# TMA16 – Translation machinery-associated protein 16, Bos taurus [F1MUI3]

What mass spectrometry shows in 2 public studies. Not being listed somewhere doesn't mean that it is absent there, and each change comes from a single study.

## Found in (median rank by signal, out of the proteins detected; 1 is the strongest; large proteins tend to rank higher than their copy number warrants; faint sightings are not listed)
  MDBK cells (Bos taurus with Caprine alphaherpesvirus 1) | rank 2100 of 3100 (1 study)
  MDBK cells | rank 2100 of 3100 (1 study)
  testis | rank 2500 of 4400 (1 study)